## MTSS I-BAR domain containing 2 (MTSS2), Sus scrofa [A0A287BCH7]

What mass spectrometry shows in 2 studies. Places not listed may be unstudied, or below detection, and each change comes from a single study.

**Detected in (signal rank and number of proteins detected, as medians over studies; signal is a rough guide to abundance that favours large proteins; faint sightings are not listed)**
cerebral cortex; #1600 of 4600 (1 study)
caudate nucleus; #2000 of 5100 (1 study)

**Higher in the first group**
6 months vs 0 months old, small-body Lijiang pigs — longissimus dorsi muscle of small-body Lijiang pigs — 2.4-fold (n=3)